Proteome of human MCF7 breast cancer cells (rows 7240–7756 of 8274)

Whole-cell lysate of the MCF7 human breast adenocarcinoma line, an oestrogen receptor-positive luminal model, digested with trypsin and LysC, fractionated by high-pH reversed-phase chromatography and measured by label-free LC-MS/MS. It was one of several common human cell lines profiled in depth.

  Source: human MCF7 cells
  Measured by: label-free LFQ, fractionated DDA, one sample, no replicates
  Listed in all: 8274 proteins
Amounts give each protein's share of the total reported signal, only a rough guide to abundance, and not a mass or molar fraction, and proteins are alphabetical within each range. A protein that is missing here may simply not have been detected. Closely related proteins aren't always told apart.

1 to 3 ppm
Lysosomal cobalamin transporter ABCD4 (ABCD4); Protein ABHD18 (ABHD18); Monoacylglycerol lipase ABHD6 (ABHD6); Ankyrin repeat and BTB/POZ domain-containing protein 2 (ABTB2); Double-stranded RNA-specific editase 1 (ADARB1); Probable inactive tRNA-specific adenosine deaminase-like protein 3 (ADAT3); Adenylate cyclase type 3 (ADCY3); Adiponectin receptor protein 1 (ADIPOR1); AFG1-like ATPase (AFG1L).
5-aminolevulinate synthase, non-specific, mitochondrial (ALAS1); Anaphase-promoting complex subunit 13 (ANAPC13); Protein angel homolog 2 (ANGEL2); AP-5 complex subunit beta-1 (AP5B1); Amyloid-beta A4 precursor protein-binding family A member 3 (APBA3); Amyloid beta precursor protein binding family B member 2 (APBB2); Apoptosis-resistant E3 ubiquitin protein ligase 1 (AREL1); Rho GTPase-activating protein 21 (ARHGAP21); ADP-ribosylation factor-like protein 13B (ARL13B).
Armadillo repeat-containing protein 5 (ARMC5); Splicing regulator ARVCF (ARVCF); Ankyrin repeat and SOCS box protein 1 (ASB1); 5-azacytidine-induced protein 2 (AZI2); Acetylgalactosaminyl-O-glycosyl-glycoprotein beta-1,3-N-acetylglucosaminyltransferase (B3GNT6); cDNA FLJ16429 fis, clone BRACE3008238, highly similar to Zinc finger and BTB domain-containing protein 4 (B3KVD4); DNA ligase (B7Z6I3); cDNA, FLJ79197, highly similar to Origin recognition complex subunit 3 (B7ZAI3); B9 domain-containing protein 1 (B9D1).
Beta-secretase 2 (BACE2); Transcription regulator protein BACH1 (BACH1); Bromo adjacent homology domain-containing 1 protein (BAHD1); BRCA1-associated RING domain protein 1 (BARD1); Bcl-2-like protein 11 (BCL2L11); BRD4-interacting chromatin-remodeling complex-associated protein (BICRA); BMP-2-inducible protein kinase (BMP2K); Bone morphogenetic protein receptor type-2 (BMPR2); Bromodomain and PHD finger-containing protein 3 (BRPF3).
Tyrosine-protein kinase BTK (BTK); C1GALT1-specific chaperone 1 (C1GALT1C1); Protein C1orf43 (C1orf43); UPF0561 protein C2orf68 (C2orf68); Calmodulin-lysine N-methyltransferase (CAMKMT); Caspase recruitment domain-containing protein 10 (CARD10); Caspase recruitment domain-containing protein 14 (CARD14); Coiled-coil domain-containing protein 167 (CCDC167); Cyclin-D1-binding protein 1 (CCNDBP1).
Cyclin-Q (CCNQ); Cyclin-Y-like protein 1 (CCNYL1); CD99 antigen-like protein 2 (CD99L2); Cell division control protein 6 homolog (CDC6); Cell division cycle-associated protein 7 (CDCA7); CDAN1-interacting nuclease 1 (CDIN1); Cyclin-dependent kinase 6 (CDK6); Centromere protein I (CENPI); Centromere protein V-like protein 2 (CENPVL2/CENPVL1/CENPVL3).
Centrosomal protein of 128 kDa (CEP128); Centrosomal protein 20 (CEP20); Centrosomal protein of 290 kDa (CEP290); Ceramide synthase 1 (CERS1); Cilia- and flagella-associated protein 410 (CFAP410); Serine/threonine-protein kinase Chk1 (CHEK1); Dual specificity protein kinase CLK4 (CLK4); Calsyntenin-1 (CLSTN1); Protein cornichon homolog 1 (CNIH1).
Consortin (CNST); E3 ubiquitin-protein ligase COP1 (COP1); 4-hydroxybenzoate polyprenyltransferase, mitochondrial (COQ2); Carboxypeptidase Q (CPQ); Cyclic AMP-responsive element-binding protein 3-like protein 4 (CREB3L4); Ciliary rootlet coiled-coil protein 2 (CROCC2); CUE domain-containing protein 1 (CUEDC1); Lysosomal membrane ascorbate-dependent ferrireductase CYB561A3 (CYB561A3); Ubiquitin carboxyl-terminal hydrolase CYLD (CYLD).
Protein DBF4 homolog A (DBF4); DDB1- and CUL4-associated factor 10 (DCAF10); Discoidin, CUB and LCCL domain-containing protein 2 (DCBLD2); DCN1-like protein 4 (DCUN1D4); Deubiquitinase DESI2 (DESI2); Diacylglycerol kinase epsilon (DGKE); Disco-interacting protein 2 homolog A (DIP2A); Dickkopf-related protein 1 (DKK1); DnaJ homolog subfamily C member 30, mitochondrial (DNAJC30).
Dedicator of cytokinesis protein 11 (DOCK11); Dedicator of cytokinesis protein 2 (DOCK2); Dolichol kinase (DOLK); Diphthamide biosynthesis protein 3 (DPH3); Protein C-mannosyl-transferase DPY19L3 (DPY19L3); Denticleless protein homolog (DTL); Dystrobrevin beta (DTNB); tRNA-dihydrouridine(20a/20b) synthase [NAD(P)+]-like (DUS4L); Cytoplasmic dynein 2 light intermediate chain 1 (DYNC2LI1).
Dual specificity tyrosine-phosphorylation-regulated kinase 1B (DYRK1B); E3 ubiquitin-protein ligase DZIP3 (DZIP3); Transcription factor E2F6 (E2F6); Endonuclease/exonuclease/phosphatase family domain-containing protein 1 (EEPD1); Ephrin-B1 (EFNB1); Eukaryotic translation initiation factor 4E type 3 (EIF4E3); Very long chain fatty acid elongase 1 (ELOVL1); Structure-specific endonuclease subunit EME1 (EME1); Protein EOLA2 (EOLA2/EOLA1).
Enhancer of polycomb homolog 2 (EPC2); Steroid hormone receptor ERR1 (ESRRA); Ena/VASP-like protein (EVL); Exostosin-like 3 (EXTL3); Protein FAM110A (FAM110A); Protein FAM117A (FAM117A); Protein FAM117B (FAM117B); Protein FAM219A (FAM219A); Fanconi anemia group B protein (FANCB).
F-box only protein 46 (FBXO46); F-box/WD repeat-containing protein 2 (FBXW2); F-box/WD repeat-containing protein 4 (FBXW4); rRNA-processing protein FCF1 homolog (FCF1); Ferredoxin-2, mitochondrial (FDX2); FAD-dependent oxidoreductase domain-containing protein 2 (FOXRED2); GA-binding protein subunit beta-2 (GABPB2); Glucose-fructose oxidoreductase domain-containing protein 2 (GFOD2); GDNF family receptor alpha-1 (GFRA1).
Glucose-induced degradation protein 4 homolog (GID4); G kinase-anchoring protein 1 (GKAP1); Glucocorticoid-induced transcript 1 protein (GLCCI1); Glutamate dehydrogenase 2, mitochondrial (GLUD2); Glia maturation factor gamma (GMFG); GMP reductase 1 (GMPR); Guanine nucleotide-binding protein subunit beta-5 (GNB5); G patch domain and ankyrin repeat-containing protein 1 (GPANK1); Glycerol-3-phosphate acyltransferase 3 (GPAT3).
Glycerophosphocholine phosphodiesterase GPCPD1 (GPCPD1); Grainyhead-like protein 3 homolog (GRHL3); GTP-binding protein 2 (GTPBP2); Very-long-chain (3R)-3-hydroxyacyl-CoA dehydratase 1 (HACD1); E3 ubiquitin-protein ligase HECW2 (HECW2); Hereditary hemochromatosis protein (HFE); Hypoxia-inducible factor 1-alpha (HIF1A); type I protein arginine methyltransferase (HRMT1L2); Hornerin (HRNR).
Alpha-L-iduronidase (IDUA); Intraflagellar transport protein 43 homolog (IFT43); Inhibitor of growth protein 1 (ING1); Inhibitor of growth protein 4 (ING4); Insulin receptor (INSR); Interferon regulatory factor 2 (IRF2); Iroquois-class homeodomain protein IRX-2 (IRX2); Integrin beta-1-binding protein 1 (ITGB1BP1); Inositol 1,4,5-trisphosphate receptor-interacting protein-like 2 (ITPRIPL2).
Protein Jade-1 (JADE1); Transcription factor Jun (JUN); Kelch repeat and BTB domain-containing protein 11 (KBTBD11); Kelch repeat and BTB domain-containing protein 6 (KBTBD6); Voltage-gated inwardly rectifying potassium channel KCNH2 (KCNH2); BTB/POZ domain-containing adapter for CUL3-mediated RhoA degradation protein 3 (KCTD10); Kinesin-like protein KIF18A (KIF18A); Kinesin heavy chain isoform 5C (KIF5C); Kinesin-like protein KIF7 (KIF7).
Krueppel-like factor 13 (KLF13); Krueppel-like factor 5 (KLF5); Killer cell lectin-like receptor subfamily G member 2 (KLRG2); Histone-lysine N-methyltransferase KMT5C (KMT5C); Kynurenine--oxoglutarate transaminase 1 (KYAT1); Lethal(3)malignant brain tumor-like protein 2 (L3MBTL2); Serine/threonine-protein kinase LATS2 (LATS2); Low-density lipoprotein receptor-related protein 11 (LRP11); Leucine-rich repeat-containing protein 42 (LRRC42).
Protein LTO1 homolog (LTO1); Glycoprotein endo-alpha-1,2-mannosidase (MANEA); Mitogen-activated protein kinase kinase kinase 11 (MAP3K11); MAP6 domain-containing protein 1 (MAP6D1); Megakaryocyte-associated tyrosine-protein kinase (MATK); Membrane-bound transcription factor site-2 protease (MBTPS2); Protein Mdm4 (MDM4); Multiple epidermal growth factor-like domains protein 8 (MEGF8); Malignant fibrous histiocytoma-amplified sequence 1 (MFHAS1).
Major facilitator superfamily domain-containing protein 12 (MFSD12); Major facilitator superfamily domain-containing protein 8 (MFSD8); Uroporphyrinogen-III synthase (Mgu); Mitochondrial dynamics protein MIEF1 (MIEF1); Ubiquitin carboxyl-terminal hydrolase MINDY-1 (MINDY1); Microphthalmia-associated transcription factor (MITF); MOB kinase activator 3A (MOB3A); MPN domain-containing protein (MPND); Small ribosomal subunit protein bS21m (MRPS21).
Mdm2-binding protein (MTBP); Methylenetetrahydrofolate reductase (NADPH) (MTHFR); Putative uncharacterized protein MYH16 (MYH16); Unconventional myosin-IXa (MYO9A); N-alpha-acetyltransferase 80 (NAA80); E3 ubiquitin-protein ligase NEDD4 (NEDD4); Serine/threonine-protein kinase Nek1 (NEK1); Serine/threonine-protein kinase Nek3 (NEK3); NF-kappa-B inhibitor-like protein 1 (NFKBIL1).
Ninein (NIN); Uncharacterized protein NKAPD1 (NKAPD1); Nucleolar protein 4-like (NOL4L); Protein NPAT (NPAT); GATOR1 complex protein NPRL3 (NPRL3); Protein FAN (NSMAF); Dehydrodolichyl diphosphate synthase complex subunit NUS1 (NUS1); 2'-5'-oligoadenylate synthase 1 (OAS1); Protein Mis18-beta (OIP5).
Oligophrenin-1 (OPHN1); Oligosaccharyltransferase complex subunit OSTC (OSTC); Osteopetrosis-associated transmembrane protein 1 (OSTM1); Palmdelphin (PALMD); Pantothenate kinase 3 (PANK3); Progestin and adipoQ receptor family member 4 (PAQR4); Protein mono-ADP-ribosyltransferase PARP16 (PARP16); Paired box protein Pax-9 (PAX9); Protocadherin gamma-A11 (PCDHGA11).
Protein-L-isoaspartate O-methyltransferase domain-containing protein 1 (PCMTD1); cGMP-specific 3',5'-cyclic phosphodiesterase (PDE5A); High affinity cAMP-specific and IBMX-insensitive 3',5'-cyclic phosphodiesterase 8A (PDE8A); Inactive tyrosine-protein kinase PEAK1 (PEAK1); Plasmanylethanolamine desaturase 1 (PEDS1); Period circadian protein homolog 1 (PER1); Peroxisome biogenesis factor 10 (PEX10); E3 SUMO-protein ligase PIAS2 (PIAS2); GPI alpha-1,2-mannosyltransferase 3 (PIGB).
Phosphatidylinositol N-acetylglucosaminyltransferase subunit H (PIGH); E3 ubiquitin-protein ligase Praja-2 (PJA2); Protein kinase (pk); Urokinase plasminogen activator surface receptor (PLAUR); 1-phosphatidylinositol 4,5-bisphosphate phosphodiesterase eta-1 (PLCH1); Phospholipase D1 (PLD1); Pleckstrin homology domain-containing family A member 4 (PLEKHA4); Phospholipid phosphatase 3 (PLPP3); Centrosomal protein POC5 (POC5).
Podocalyxin-like protein 2 (PODXL2); DNA-directed DNA/RNA polymerase mu (POLM); Protease-associated domain-containing protein 1 (PRADC1); Melanoma antigen preferentially expressed in tumors (PRAME); PR domain zinc finger protein 2 (PRDM2); Serine/threonine-protein kinase D1 (PRKD1); Protein arginine N-methyltransferase 9 (PRMT9); Presenilin-2 (PSEN2); Prostaglandin-H2 D-isomerase (PTGDS).
Prostate tumor-overexpressed gene 1 protein (PTOV1); Tyrosine-protein phosphatase non-receptor type 3 (PTPN3); Tyrosine-protein phosphatase non-receptor type 9 (PTPN9); 6-pyruvoyl tetrahydrobiopterin synthase (PTS); Securin (PTTG1/PTTG2); Full-length cDNA clone CS0DJ014YO21 of T cells (Jurkat cell line) of Homo sapiens (human) (Q86T04); cDNA FLJ10890 fis, clone NT2RP4002071 (Q9NV73); Rab11 family-interacting protein 5 (RAB11FIP5); Ras-related protein Rab-28 (RAB28).
Ras-related protein Rab-30 (RAB30); Ras-related protein Rab-39B (RAB39B); Ras-related protein Rap-2a (RAP2A); Ras GTPase-activating protein 2 (RASA2); Ras association domain-containing protein 8 (RASSF8); Retinoblastoma-like protein 2 (RBL2); Probable RNA-binding protein 18 (RBM18); Required for excision 1-B domain-containing protein (REX1BD); RNA exonuclease 1 homolog (REXO1).
Regulatory factor X-associated protein (RFXAP); Chaperone Ric-8B (RIC8B); RecQ-mediated genome instability protein 1 (RMI1); Rho-related GTP-binding protein RhoE (RND3); RING finger protein 11 (RNF11); E3 ubiquitin-protein ligase RNF115 (RNF115); E3 ubiquitin-protein ligase RNF135 (RNF135); E3 ubiquitin-protein ligase RNF138 (RNF138); E3 ubiquitin-protein ligase RNFT1 (RNFT1).
Large ribosomal subunit protein P1 (RPLP1); Ribosomal protein S6 kinase delta-1 (RPS6KC1); Reticulon-2 (RTN2); S phase cyclin A-associated protein in the endoplasmic reticulum (SCAPER); Stearoyl-CoA desaturase 5 (SCD5); Scinderin (SCIN); Protein sidekick-2 (SDK2); Protein transport protein Sec61 subunit alpha isoform 2 (SEC61A2); Protein sel-1 homolog 3 (SEL1L3).
Sideroflexin-5 (SFXN5); SH3 domain-binding protein 5-like (SH3BP5L); E3 ubiquitin-protein ligase SIAH2 (SIAH2); SID1 transmembrane family member 1 (SIDT1); SUMO-interacting motif-containing protein 1 (SIMC1); Homeobox protein SIX5 (SIX5); Spindle and kinetochore-associated protein 2 (SKA2); Solute carrier family 15 member 4 (SLC15A4); Solute carrier family 25 member 16 (SLC25A16).
Mitochondrial 2-oxodicarboxylate carrier (SLC25A21); Solute carrier family 25 member 43 (SLC25A43); Equilibrative nucleoside transporter 3 (SLC29A3); CMP-sialic acid transporter (SLC35A1); Sodium-coupled neutral amino acid transporter 7 (SLC38A7); Large neutral amino acids transporter small subunit 4 (SLC43A2); Solute carrier organic anion transporter family member 4A1 (SLCO4A1); Single-strand selective monofunctional uracil DNA glycosylase (SMUG1); Protein-lysine N-methyltransferase SMYD4 (SMYD4).
snRNA-activating protein complex subunit 2 (SNAPC2); Sorting nexin-11 (SNX11); Sorting nexin-13 (SNX13); Sorting nexin-29 (SNX29); Sp110 nuclear body protein (SP110); Spermatogenesis-associated protein 33 (SPATA33); Sterol regulatory element-binding protein 2 (SREBF2); CMP-N-acetylneuraminate-beta-galactosamide-alpha-2,3-sialyltransferase 4 (ST3GAL4); Serine/threonine-protein kinase 35 (STK35).
Syntaxin-2 (STX2); Suppressor of fused homolog (SUFU); Transcription factor SPT20 homolog (SUPT20H); Histone-lysine N-methyltransferase SUV39H1 (SUV39H1); DNA repair protein SWI5 homolog (SWI5); ATPase SWSAP1 (SWSAP1); Transcription initiation factor TFIID subunit 9B (TAF9B); TBC1 domain family member 22B (TBC1D22B); TBC1 domain family member 7 (TBC1D7).
TBC1 domain family member 9 (TBC1D9); TATA box-binding protein-like 1 (TBPL1); TRPM8 channel-associated factor 2 (TCAF2); Transcription factor E3 (TFE3); Homeobox protein TGIF1 (TGIF1); Transmembrane 7 superfamily member 3 (TM7SF3); Transmembrane channel-like protein 6 (TMC6); Transmembrane protein 177 (TMEM177); Transmembrane protein 185B (TMEM185B/TMEM185A).
Transmembrane protein 268 (TMEM268); Transmembrane protein 35B (TMEM35B); Transmembrane protein with metallophosphoesterase domain (TMPPE); Thymosin beta-15A (TMSB15A/TMSB15B); BTB/POZ domain-containing adapter for CUL3-mediated RhoA degradation protein 2 (TNFAIP1); Tumor necrosis factor receptor superfamily member 12A (TNFRSF12A); Tumor necrosis factor receptor superfamily member 1A (TNFRSF1A); Tumor necrosis factor receptor superfamily member 21 (TNFRSF21); TNFAIP3-interacting protein 2 (TNIP2).
Two pore channel protein 1 (TPCN1); Thiamine pyrophosphokinase 1 (TPK1); TNF receptor-associated factor 4 (TRAF4); Trafficking protein particle complex subunit 14 (TRAPPC14); E3 ubiquitin-protein ligase TRIM38 (TRIM38); Tripartite motif-containing protein 5 (TRIM5); Transient receptor potential cation channel subfamily V member 4 (TRPV4); Tetratricopeptide repeat protein 14 (TTC14); Tetratricopeptide repeat protein 28 (TTC28).
Tubulin beta-8 chain (TUBB8); Dolichyl-diphosphooligosaccharide--protein glycosyltransferase subunit TUSC3 (TUSC3); Twinkle mtDNA helicase (TWNK); Thioredoxin reductase 3 (TXNRD3); tRNA wybutosine-synthesizing protein 3 homolog (TYW3); E3 ubiquitin-protein ligase E3D (UBE3D); Ubinuclein-1 (UBN1); UDP-glucose:glycoprotein glucosyltransferase 2 (UGGT2); UDP-glucuronosyltransferase 2A3 (UGT2A3).
Uroplakin-3b-like protein 1 (UPK3BL1/UPK3BL2); Ubiquitin carboxyl-terminal hydrolase 40 (USP40); Ubiquitin carboxyl-terminal hydrolase 54 (USP54); Vesicle-associated membrane protein 4 (VAMP4); Very low-density lipoprotein receptor (VLDLR); Serine/threonine-protein kinase VRK3 (VRK3); WD repeat and coiled-coil-containing protein (WDCP); WD repeat-containing protein 25 (WDR25); Zinc finger and BTB domain-containing protein 14 (ZBTB14).
AN1-type zinc finger protein 2B (ZFAND2B); Zinc finger homeobox protein 4 (ZFHX4); Zinc finger protein 64 (ZFP64); Zinc finger protein with KRAB and SCAN domains 4 (ZKSCAN4); Zinc finger MYM-type protein 1 (ZMYM1); Zinc finger protein 12 (ZNF12); Zinc finger protein 236 (ZNF236); Zinc finger protein 280D (ZNF280D); Zinc finger protein 324A (ZNF324).
Zinc finger protein 623 (ZNF623); Zinc finger protein 639 (ZNF639); Zinc finger protein 710 (ZNF710); Zinc finger protein 740 (ZNF740); Zinc-regulated GTPase metalloprotein activator 1A (ZNG1A); DNA annealing helicase and endonuclease ZRANB3 (ZRANB3); Zinc finger and SCAN domain-containing protein 29 (ZSCAN29).

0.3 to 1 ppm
Proteasome subunit beta type-5 (A0A140VJS7); A0A1B0GUL7; (Lyso)-N-acylphosphatidylethanolamine lipase (ABHD4); ACAT1; Adenylate cyclase type 5 (ADCY5); Adiponectin receptor protein 2 (ADIPOR2); Zinc finger protein AEBP2 (AEBP2); Cytosolic carboxypeptidase 1 (AGTPBP1); UDP-N-acetylglucosamine transferase subunit ALG14 (ALG14); Alpha-methylacyl-CoA racemase (AMACR); Ankyrin repeat domain-containing protein 26 (ANKRD26); Ankyrin repeat domain-containing protein 49 (ANKRD49); AP-5 complex subunit mu-1 (AP5M1); Single-strand DNA endonuclease ASTE1 (ASTE1); Sodium/potassium-transporting ATPase subunit alpha-3 (ATP1A3); Mitochondrial inner membrane protease ATP23 homolog (ATP23); Probable phospholipid-transporting ATPase IIB (ATP9B); cDNA FLJ52761, highly similar to Actin, aortic smooth muscle (B4DUI8); B9 domain-containing protein 2 (B9D2); Dehydrogenase/reductase SDR family member 6 (BDH2); Protein C19orf12 (C19orf12); Caspase recruitment domain-containing protein 8 (CARD8); Coiled-coil domain-containing protein 102A (CCDC102A).
Coiled-coil domain-containing protein 71 (CCDC71); Cyclin-T2 (CCNT2); Cell cycle progression protein 1 (CCPG1); Centromere protein P (CENPP); Centrosomal protein of 162 kDa (CEP162); Ceramide synthase 5 (CERS5); Chromodomain-helicase-DNA-binding protein 9 (CHD9); Clusterin-associated protein 1 (CLUAP1); Nuclear envelope phosphatase-regulatory subunit 1 (CNEP1R1); Cryptochrome-2 (CRY2); CST complex subunit CTC1 (CTC1); DEP domain-containing protein 1B (DEPDC1B); GATOR1 complex protein DEPDC5 (DEPDC5); DNA fragmentation factor subunit beta (DFFB); Integral membrane protein DGCR2/IDD (DGCR2); DNA replication ATP-dependent helicase/nuclease DNA2 (DNA2); phosphopyruvate hydratase (EDARADD); Putative EP400-like protein (EP400P1); Protein FAM110C (FAM110C); Protein FAM13A (FAM13A); Protein FAM199X (FAM199X); Protein FAM210B, mitochondrial (FAM210B); E3 ubiquitin-protein ligase FANCL (FANCL).
F-box/LRR-repeat protein 17 (FBXL17); F-box/LRR-repeat protein 8 (FBXL8); FGGY carbohydrate kinase domain-containing protein (FGGY); Flt3-interacting zinc finger protein 1 (FIZ1); Fibroblast growth factor receptor substrate 2 (FRS2); Galanin peptides (GAL); Polypeptide N-acetylgalactosaminyltransferase 11 (GALNT11); Glucose-fructose oxidoreductase domain-containing protein 1 (GFOD1); Glycoprotein integral membrane protein 1 (GINM1); GRAM domain-containing protein 2B (GRAMD2B); Hydroxylysine kinase (HYKK); Interferon-induced protein 44-like (IFI44L); Insulin-like growth factor-binding protein 2 (IGFBP2); Protein turtle homolog A (IGSF9); Integral membrane protein 2C (ITM2C); Intermediate conductance calcium-activated potassium channel protein 4 (KCNN4); Bifunctional peptidase and arginyl-hydroxylase JMJD5 (KDM8); Krueppel-like factor 4 (KLF4); Kelch-like protein 13 (KLHL13); Kelch-like protein 20 (KLHL20); Inactive histone-lysine N-methyltransferase 2E (KMT2E); Lysine-rich coiled-coil protein 1 (KRCC1); Leucine-rich repeat and fibronectin type-III domain-containing protein 4 (LRFN4).
Leucine-rich repeats and immunoglobulin-like domains protein 2 (LRIG2); DNA helicase MCM8 (MCM8); Hippocampus abundant transcript-like protein 1 (MFSD14B); DNA mismatch repair protein Mlh3 (MLH3); Carbohydrate-responsive element-binding protein (MLXIPL); Peptide-methionine (R)-S-oxide reductase (MSRB3); Myotubularin-related protein 10 (MTMR10); NEDD4-binding protein 2-like 2 (N4BP2L2); NEDD4 family-interacting protein 2 (NDFIP2); Sialidase-3 (NEU3); Nicotinamide riboside kinase 1 (NMRK1); Nephrocystin-4 (NPHP4); tRNA (cytosine(34)-C(5))-methyltransferase, mitochondrial (NSUN3); LINE-1 retrotransposable element ORF1 protein (O00374); Alpha-1-acid glycoprotein 1 (ORM1); P2X purinoceptor 4 (P2RX4); All trans-polyprenyl-diphosphate synthase PDSS1 (PDSS1); Peroxisomal ATPase PEX6 (PEX6); Pleckstrin homology domain-containing family A member 2 (PLEKHA2); Puratrophin-1 (PLEKHG4); Pleckstrin homology domain-containing family N member 1 (PLEKHN1); Plexin-A3 (PLXNA3); Plexin-B1 (PLXNB1).
DNA polymerase kappa (POLK); Serine/threonine-protein phosphatase 2A regulatory subunit B'' subunit beta (PPP2R3B); Serine/threonine-protein phosphatase 2A regulatory subunit B'' subunit gamma (PPP2R3C); Tyrosine-protein phosphatase non-receptor type 13 (PTPN13); R3H domain-containing protein 2 (R3HDM2); E3 ubiquitin-protein ligase RFWD3 (RFWD3); RANBP2-like and GRIP domain-containing protein 1 (RGPD1/RGPD2); Rho-related BTB domain-containing protein 3 (RHOBTB3); E3 ubiquitin-protein ligase RLIM (RLIM); Regulator of microtubule dynamics protein 2 (RMDN2); E3 ubiquitin-protein ligase RNF146 (RNF146); E3 ubiquitin-protein ligase RNF167 (RNF167); E3 ubiquitin-protein ligase RNF216 (RNF216); RING finger and SPRY domain-containing protein 1 (RSPRY1); Protein strawberry notch homolog 2 (SBNO2); SCAN domain-containing protein 1 (SCAND1); Swi5-dependent recombination DNA repair protein 1 homolog (SFR1); Protein Shroom3 (SHROOM3); SID1 transmembrane family member 2 (SIDT2); MFS-type transporter SLC18B1 (SLC18B1); Sulfate transporter (SLC26A2); Equilibrative nucleoside transporter 2 (SLC29A2); Cystine/glutamate transporter (SLC7A11).
Small integral membrane protein 8 (SMIM8); Sorting nexin-33 (SNX33); Spindlin-2B (SPIN2B/SPIN2A); Speckle-type POZ protein (SPOP); CST complex subunit STN1 (STN1); Small vasohibin-binding protein (SVBP); Small VCP/p97-interacting protein (SVIP); KICSTOR complex protein SZT2 (SZT2); TBC1 domain family member 8B (TBC1D8B); Transforming growth factor beta regulator 1 (TBRG1); Tectonic-2 (TCTN2); Poly(A) RNA polymerase GLD2 (TENT2); Telomeric repeat-binding factor 1 (TERF1); Transmembrane protein 131-like (TMEM131L); Transmembrane protein 183A (TMEM183A/TMEM183BP); Tropomodulin-1 (TMOD1); Poly [ADP-ribose] polymerase tankyrase-1 (TNKS); Troponin C, slow skeletal and cardiac muscles (TNNC1); tRNA (cytosine(38)-C(5))-methyltransferase (TRDMT1); Tastin (TROAP); Tetraspanin-1 (TSPAN1); Tetratricopeptide repeat protein 12 (TTC12); Tetratricopeptide repeat protein 7B (TTC7B).
Tetratricopeptide repeat protein 8 (TTC8); Zinc finger BED domain-containing protein 4 (ZBED4); Zinc finger and BTB domain-containing protein 17 (ZBTB17); Palmitoyltransferase ZDHHC6 (ZDHHC6); Zinc finger protein 30 homolog (ZFP30); Zinc finger protein 16 (ZNF16); Zinc finger protein 195 (ZNF195); Zinc finger protein 276 (ZNF276); Zinc finger protein 358 (ZNF358); Zinc finger protein 507 (ZNF507); Zinc finger protein 526 (ZNF526); Zinc finger SWIM domain-containing protein 1 (ZSWIM1).